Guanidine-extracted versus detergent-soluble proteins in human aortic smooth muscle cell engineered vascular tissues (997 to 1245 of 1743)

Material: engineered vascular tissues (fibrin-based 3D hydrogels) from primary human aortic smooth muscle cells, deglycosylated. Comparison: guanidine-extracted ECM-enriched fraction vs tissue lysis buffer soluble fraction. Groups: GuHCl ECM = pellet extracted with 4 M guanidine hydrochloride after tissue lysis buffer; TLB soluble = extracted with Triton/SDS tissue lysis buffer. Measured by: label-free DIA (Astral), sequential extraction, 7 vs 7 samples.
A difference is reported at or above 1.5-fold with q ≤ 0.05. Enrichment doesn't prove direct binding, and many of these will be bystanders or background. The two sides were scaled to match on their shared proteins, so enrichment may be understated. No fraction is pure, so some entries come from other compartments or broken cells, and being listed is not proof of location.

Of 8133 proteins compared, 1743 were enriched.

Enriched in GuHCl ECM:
gene	protein	fold	consistent replicates
CDC42BPB	Serine/threonine-protein kinase MRCK beta	2.2-fold	7/7
C18H16orf87	UPF0547 protein C16orf87 homolog	2.2-fold	6/6
ZCRB1	Zinc finger CCHC-type and RNA-binding motif-containing protein 1	2.2-fold	7/7
EXOSC9	Exosome complex component RRP45	2.2-fold	7/7
RBFOX2	RNA binding protein fox-1 homolog 2	2.2-fold	7/7
DDX51	ATP-dependent RNA helicase DDX51	2.2-fold	7/7
RPS11	Small ribosomal subunit protein uS17	2.2-fold	7/7
USP39	Ubiquitin carboxyl-terminal hydrolase 39	2.2-fold	7/7
CEMIP	Cell migration-inducing and hyaluronan-binding protein	2.2-fold	7/7
XPC	DNA repair protein complementing XP-C cells	2.2-fold	7/7
RGN	Regucalcin	2.2-fold	5/7
MAP2	Microtubule-associated protein 2	2.2-fold	6/7
SP4	Transcription factor Sp4	2.2-fold	6/6
NFIB	Nuclear factor 1 B-type	2.2-fold	7/7
RBMS2	RNA-binding motif, single-stranded-interacting protein 2	2.2-fold	7/7
TRMT1L	tRNA (guanine(27)-N(2))-dimethyltransferase	2.2-fold	7/7
DNMT1	DNA (cytosine-5)-methyltransferase 1	2.2-fold	7/7
PLEC	Plectin	2.2-fold	7/7
RCC1	Regulator of chromosome condensation	2.2-fold	7/7
RPL22	Large ribosomal subunit protein eL22	2.2-fold	7/7
EED	Polycomb protein EED	2.2-fold	7/7
IFT88	Intraflagellar transport protein 88 homolog	2.2-fold	7/7
RRP1B	Ribosomal RNA processing protein 1 homolog B	2.2-fold	7/7
ZEB1	Zinc finger E-box-binding homeobox 1	2.2-fold	7/7
RPL7A	Large ribosomal subunit protein eL8	2.2-fold	7/7
CPSF7	Cleavage and polyadenylation specificity factor subunit 7	2.2-fold	7/7
SP1	Transcription factor Sp1	2.2-fold	7/7
CDC42BPA	Serine/threonine-protein kinase MRCK alpha	2.2-fold	7/7
DAPK3	Death-associated protein kinase 3	2.2-fold	7/7
NUFIP1	FMR1-interacting protein NUFIP1	2.2-fold	5/5
CHD1	Chromodomain-helicase-DNA-binding protein 1	2.2-fold	7/7
KDM6A	Lysine-specific demethylase 6A	2.2-fold	4/4
NCOA4	Nuclear receptor coactivator 4	2.2-fold	5/5
E2F3	Transcription factor E2F3	2.2-fold	6/6
PTCD2	Pentatricopeptide repeat-containing protein 2, mitochondrial	2.2-fold	5/5
ASCC3	Activating signal cointegrator 1 complex subunit 3	2.2-fold	7/7
PRR12	Proline-rich protein 12	2.2-fold	7/7
PHRF1	PHD and RING finger domain-containing protein 1	2.2-fold	7/7
INTS2	Integrator complex subunit 2	2.2-fold	6/7
RNF10	E3 ubiquitin-protein ligase RNF10	2.2-fold	6/7
UBR1	E3 ubiquitin-protein ligase UBR1	2.2-fold	7/7
DDX3X	ATP-dependent RNA helicase DDX3X	2.2-fold	7/7
USP22	Ubiquitin carboxyl-terminal hydrolase 22	2.2-fold	7/7
NUDT16L1	Tudor-interacting repair regulator protein	2.2-fold	7/7
CCN1	CCN family member 1	2.2-fold	7/7
TRAF7	E3 ubiquitin-protein ligase TRAF7	2.2-fold	4/5
RGPD8	RANBP2-like and GRIP domain-containing protein 8	2.2-fold	7/7
KANSL3	KAT8 regulatory NSL complex subunit 3	2.2-fold	6/7
CHAMP1	Chromosome alignment-maintaining phosphoprotein 1	2.2-fold	6/7
ZBTB33	Transcriptional regulator Kaiso	2.2-fold	6/7
FAIM	Fas apoptotic inhibitory molecule 1	2.2-fold	7/7
ELK3	ETS domain-containing protein Elk-3	2.2-fold	4/5
DHFR	Dihydrofolate reductase	2.2-fold	6/7
MDK	Midkine	2.2-fold	7/7
IRS1	Insulin receptor substrate 1	2.1-fold	7/7
LURAP1L	Leucine rich adaptor protein 1-like	2.1-fold	7/7
RPS14	Small ribosomal subunit protein uS11	2.1-fold	7/7
RPP38	Ribonuclease P protein subunit p38	2.1-fold	7/7
TYW3	tRNA wybutosine-synthesizing protein 3 homolog	2.1-fold	6/6
PDS5B	Sister chromatid cohesion protein PDS5 homolog B	2.1-fold	7/7
SHMT1	Serine hydroxymethyltransferase, cytosolic	2.1-fold	7/7
FIBIN	Fin bud initiation factor homolog	2.1-fold	6/7
RPS8	Small ribosomal subunit protein eS8	2.1-fold	7/7
ATF3	Cyclic AMP-dependent transcription factor ATF-3	2.1-fold	3/3
RPS7	Small ribosomal subunit protein eS7	2.1-fold	7/7
DLG5	Disks large homolog 5	2.1-fold	7/7
CDK5RAP2	CDK5 regulatory subunit-associated protein 2	2.1-fold	5/6
ITGA2B	Integrin alpha-IIb	2.1-fold	6/6
TAF1	Transcription initiation factor TFIID subunit 1	2.1-fold	6/7
CEBPB	CCAAT/enhancer-binding protein beta	2.1-fold	7/7
ARHGEF5	Rho guanine nucleotide exchange factor 5	2.1-fold	6/6
PGM5	Phosphoglucomutase-like protein 5	2.1-fold	7/7
ARHGAP10	Rho GTPase-activating protein 10	2.1-fold	7/7
FBXO11	F-box only protein 11	2.1-fold	4/4
GEM	GTP-binding protein GEM	2.1-fold	7/7
LIMA1	LIM domain and actin-binding protein 1	2.1-fold	7/7
SPON1	Spondin-1	2.1-fold	6/6
RRP9	U3 small nucleolar RNA-interacting protein 2	2.1-fold	7/7
MTRF1	Peptide chain release factor 1, mitochondrial	2.1-fold	6/6
GSK3A	Glycogen synthase kinase-3 alpha	2.1-fold	7/7
AEBP1	Adipocyte enhancer-binding protein 1	2.1-fold	7/7
NUP107	Nuclear pore complex protein Nup107	2.1-fold	7/7
SFSWAP	Splicing factor, suppressor of white-apricot homolog	2.1-fold	7/7
HNRNPH2	Heterogeneous nuclear ribonucleoprotein H2	2.1-fold	7/7
EEIG1	Early estrogen-induced gene 1 protein	2.1-fold	7/7
DHX35	Probable ATP-dependent RNA helicase DHX35	2.1-fold	7/7
H1-3	Histone H1.3	2.1-fold	6/7
PHF14	PHD finger protein 14	2.1-fold	7/7
RRP15	RRP15-like protein	2.1-fold	6/7
NXT1	NTF2-related export protein 1	2.1-fold	7/7
KLHL26	Kelch-like protein 26	2.1-fold	7/7
PDLIM3	PDZ and LIM domain protein 3	2.1-fold	7/7
TEP1	Telomerase protein component 1	2.1-fold	7/7
FAM98A	Protein FAM98A	2.1-fold	7/7
CEP89	Centrosomal protein of 89 kDa	2.1-fold	7/7
KMT2B	Histone-lysine N-methyltransferase 2B	2.1-fold	5/5
SPICE1	Spindle and centriole-associated protein 1	2.1-fold	5/5
DDX46	Probable ATP-dependent RNA helicase DDX46	2.1-fold	7/7
ERLIN2	Erlin-2	2.1-fold	7/7
SNED1	Sushi, nidogen and EGF-like domain-containing protein 1	2.1-fold	7/7
NIP7	60S ribosome subunit biogenesis protein NIP7 homolog	2.1-fold	7/7
TXNIP	Thioredoxin-interacting protein	2.1-fold	7/7
TAF9	Transcription initiation factor TFIID subunit 9	2.1-fold	6/7
MRPL22	Large ribosomal subunit protein uL22m	2.1-fold	7/7
RAB20	Ras-related protein Rab-20	2.1-fold	6/6
WAPL	Wings apart-like protein homolog	2.1-fold	7/7
PLRG1	Pleiotropic regulator 1	2.1-fold	6/7
DDX20	Probable ATP-dependent RNA helicase DDX20	2.1-fold	7/7
RECQL5	ATP-dependent DNA helicase Q5	2.1-fold	6/6
KDM1B	Lysine-specific histone demethylase 2	2.1-fold	7/7
SRPX	Sushi repeat-containing protein SRPX	2.1-fold	7/7
RPS2	Small ribosomal subunit protein uS5	2.1-fold	7/7
RAB11FIP2	Rab11 family-interacting protein 2	2.1-fold	6/6
TSPYL1	Testis-specific Y-encoded-like protein 1	2.1-fold	7/7
RPL35	Large ribosomal subunit protein uL29	2.1-fold	6/7
EIF4A3	Eukaryotic initiation factor 4A-III	2.1-fold	7/7
MRPL24	Large ribosomal subunit protein uL24m	2.1-fold	7/7
NUP98	Nuclear pore complex protein Nup98-Nup96	2.1-fold	7/7
SKIC8	Superkiller complex protein 8	2.1-fold	7/7
ELOF1	Transcription elongation factor 1 homolog	2.1-fold	7/7
SNRNP40	U5 small nuclear ribonucleoprotein 40 kDa protein	2.1-fold	7/7
RPS27	Small ribosomal subunit protein eS27	2.1-fold	7/7
SSR2	Translocon-associated protein subunit beta	2.1-fold	7/7
PSD3	PH and SEC7 domain-containing protein 3	2.1-fold	7/7
OAF	Out at first protein homolog	2.1-fold	7/7
HNRNPLL	Heterogeneous nuclear ribonucleoprotein L-like	2.1-fold	7/7
ARG2	Arginase-2, mitochondrial	2-fold	3/3
STAU2	Double-stranded RNA-binding protein Staufen homolog 2	2-fold	6/7
CHD9	Chromodomain-helicase-DNA-binding protein 9	2-fold	7/7
MED23	Mediator of RNA polymerase II transcription subunit 23	2-fold	7/7
TBX3	T-box transcription factor TBX3	2-fold	4/4
RRAD	GTP-binding protein RAD	2-fold	7/7
ELL	RNA polymerase II elongation factor ELL	2-fold	7/7
MRPL16	Large ribosomal subunit protein uL16m	2-fold	7/7
RTCB	RNA-splicing ligase RtcB homolog	2-fold	7/7
DDX60	Probable ATP-dependent RNA helicase DDX60	2-fold	7/7
CPXM2	Inactive carboxypeptidase-like protein X2	2-fold	6/6
ARHGEF28	Rho guanine nucleotide exchange factor 28	2-fold	5/6
CBR4	3-oxoacyl-[acyl-carrier-protein] reductase	2-fold	7/7
SPON2	Spondin-2	2-fold	5/5
PTPN14	Tyrosine-protein phosphatase non-receptor type 14	2-fold	7/7
SIN3B	Paired amphipathic helix protein Sin3b	2-fold	7/7
WDR59	GATOR2 complex protein WDR59	2-fold	7/7
CIT	Citron Rho-interacting kinase	2-fold	5/5
PLEKHA5	Pleckstrin homology domain-containing family A member 5	2-fold	7/7
ADAMTS2	A disintegrin and metalloproteinase with thrombospondin motifs 2	2-fold	6/7
SMARCE1	SWI/SNF-related matrix-associated actin-dependent regulator of chromatin subfamily E member 1	2-fold	6/7
EIF1AX	Eukaryotic translation initiation factor 1A, X-chromosomal	2-fold	7/7
ACTBL2	Beta-actin-like protein 2	2-fold	7/7
ATAD2	ATPase family AAA domain-containing protein 2	2-fold	7/7
SLC35D2	Nucleotide sugar transporter SLC35D2	2-fold	7/7
KIF2A	Kinesin-like protein KIF2A	2-fold	7/7
ASH2L	Set1/Ash2 histone methyltransferase complex subunit ASH2	2-fold	7/7
FRA10AC1	Protein FRA10AC1	2-fold	6/6
NFXL1	NF-X1-type zinc finger protein NFXL1	2-fold	7/7
DVL3	Segment polarity protein dishevelled homolog DVL-3	2-fold	7/7
SSRP1	FACT complex subunit SSRP1	2-fold	7/7
MRPS22	Small ribosomal subunit protein mS22	2-fold	7/7
PHLDA1	Pleckstrin homology-like domain family A member 1	2-fold	7/7
BUD13	BUD13 homolog	2-fold	6/7
ARRDC1	Arrestin domain-containing protein 1	2-fold	7/7
TNRC6A	Trinucleotide repeat-containing gene 6A protein	2-fold	6/7
DHX57	Putative ATP-dependent RNA helicase DHX57	2-fold	7/7
CDC27	Cell division cycle protein 27 homolog	2-fold	7/7
IMMT	MICOS complex subunit MIC60	2-fold	7/7
RPL35A	Large ribosomal subunit protein eL33	2-fold	7/7
RABL3	Rab-like protein 3	2-fold	7/7
L3MBTL3	Lethal(3)malignant brain tumor-like protein 3	2-fold	7/7
CAPZA1	F-actin-capping protein subunit alpha-1	2-fold	6/7
DHX40	Probable ATP-dependent RNA helicase DHX40	2-fold	7/7
DDX60L	Probable ATP-dependent RNA helicase DDX60-like	2-fold	6/6
SRPK1	SRSF protein kinase 1	2-fold	7/7
IMP3	U3 small nucleolar ribonucleoprotein protein IMP3	2-fold	7/7
ZCCHC3	Zinc finger CCHC domain-containing protein 3	2-fold	6/6
EXOSC4	Exosome complex component RRP41	2-fold	6/7
MSH3	DNA mismatch repair protein Msh3	2-fold	7/7
UPRT	Uracil phosphoribosyltransferase homolog	2-fold	7/7
SULF1	Extracellular sulfatase Sulf-1	2-fold	7/7
IFT80	Intraflagellar transport protein 80 homolog	2-fold	6/7
SEMA3F	Semaphorin-3F	2-fold	7/7
NOP10	H/ACA ribonucleoprotein complex subunit 3	2-fold	6/7
ARAP3	Arf-GAP with Rho-GAP domain, ANK repeat and PH domain-containing protein 3	2-fold	7/7
OFD1	Centriole and centriolar satellite protein OFD1	2-fold	7/7
ATXN1	Ataxin-1	2-fold	7/7
SRP72	Signal recognition particle subunit SRP72	2-fold	7/7
LATS1	Serine/threonine-protein kinase LATS1	2-fold	7/7
GEMIN4	Gem-associated protein 4	2-fold	7/7
ALKBH8	tRNA (carboxymethyluridine(34)-5-O)-methyltransferase ALKBH8	2-fold	7/7
PABPN1	Polyadenylate-binding protein 2	2-fold	7/7
NOSIP	Nitric oxide synthase-interacting protein	2-fold	7/7
DDX1	ATP-dependent RNA helicase DDX1	2-fold	7/7
CCN5	CCN family member 5	2-fold	3/3
MFAP4	Microfibril-associated glycoprotein 4	2-fold	6/7
KLHDC4	Kelch domain-containing protein 4	2-fold	6/7
TMOD1	Tropomodulin-1	2-fold	5/6
ACTA2	Actin, aortic smooth muscle	2-fold	7/7
CCDC80	Coiled-coil domain-containing protein 80	2-fold	7/7
RASSF1	Ras association domain-containing protein 1	2-fold	7/7
FRMD5	FERM domain-containing protein 5	2-fold	7/7
RCC2	Protein RCC2	2-fold	7/7
ALYREF	THO complex subunit 4	2-fold	5/7
PRKAR2B	cAMP-dependent protein kinase type II-beta regulatory subunit	2-fold	5/5
ADAMTSL4	ADAMTS-like protein 4	2-fold	7/7
ERCC2	General transcription and DNA repair factor IIH helicase subunit XPD	2-fold	7/7
NUDCD2	NudC domain-containing protein 2	2-fold	7/7
PRPF40B	Pre-mRNA-processing factor 40 homolog B	2-fold	7/7
INTS10	Integrator complex subunit 10	2-fold	6/7
ZNF451	E3 SUMO-protein ligase ZNF451	2-fold	7/7
RND3	Rho-related GTP-binding protein RhoE	2-fold	7/7
DHX38	Pre-mRNA-splicing factor ATP-dependent RNA helicase PRP16	2-fold	7/7
RPS16	Small ribosomal subunit protein uS9	2-fold	7/7
MBD4	Methyl-CpG-binding domain protein 4	2-fold	7/7
TENT5A	Terminal nucleotidyltransferase 5A	2-fold	7/7
POLR2K	DNA-directed RNA polymerases I, II, and III subunit RPABC4	2-fold	7/7
TAF5	Transcription initiation factor TFIID subunit 5	2-fold	7/7
ALKBH5	RNA demethylase ALKBH5	2-fold	7/7
DNAJA3	DnaJ homolog subfamily A member 3, mitochondrial	2-fold	7/7
CRYAB	Alpha-crystallin B chain	2-fold	7/7
CEBPD	CCAAT/enhancer-binding protein delta	2-fold	5/5
NR1H2	Oxysterols receptor LXR-beta	2-fold	4/4
DHX16	Pre-mRNA-splicing factor ATP-dependent RNA helicase DHX16	2-fold	7/7
WDR6	tRNA (34-2'-O)-methyltransferase regulator WDR6	2-fold	7/7
H1-4	Histone H1.4	2-fold	7/7
PHLDA2	Pleckstrin homology-like domain family A member 2	2-fold	7/7
SYT11	Synaptotagmin-11	1.9-fold	7/7
BAZ2B	Bromodomain adjacent to zinc finger domain protein 2B	1.9-fold	6/7
TXNDC16	Thioredoxin domain-containing protein 16	1.9-fold	6/6
STK17A	Serine/threonine-protein kinase 17A	1.9-fold	7/7
RPL11	Large ribosomal subunit protein uL5	1.9-fold	7/7
ZNF609	Zinc finger protein 609	1.9-fold	7/7
ZFP37	Zinc finger protein 37 homolog	1.9-fold	6/6
SEH1L	Nucleoporin SEH1	1.9-fold	7/7
CEP44	Centrosomal protein of 44 kDa	1.9-fold	7/7
ANLN	Anillin	1.9-fold	4/5
PRKCI	Protein kinase C iota type	1.9-fold	7/7
PODN	Podocan	1.9-fold	6/7
MKNK1	MAP kinase-interacting serine/threonine-protein kinase 1	1.9-fold	5/6
RICTOR	Rapamycin-insensitive companion of mTOR	1.9-fold	7/7
TENT2	Poly(A) RNA polymerase GLD2	1.9-fold	5/6
TAOK3	Serine/threonine-protein kinase TAO3	1.9-fold	7/7
ACAD11	Acyl-CoA dehydrogenase family member 11	1.9-fold	7/7
RPS15A	Small ribosomal subunit protein uS8	1.9-fold	7/7
APTX	Aprataxin	1.9-fold	7/7
TRIP12	E3 ubiquitin-protein ligase TRIP12	1.9-fold	7/7
LAMC1	Laminin subunit gamma-1	1.9-fold	7/7
MTCL1	Microtubule cross-linking factor 1	1.9-fold	7/7
KLHL22	Kelch-like protein 22	1.9-fold	6/7
TRAPPC14	Trafficking protein particle complex subunit 14	1.9-fold	6/6
FOXK2	Forkhead box protein K2	1.9-fold	7/7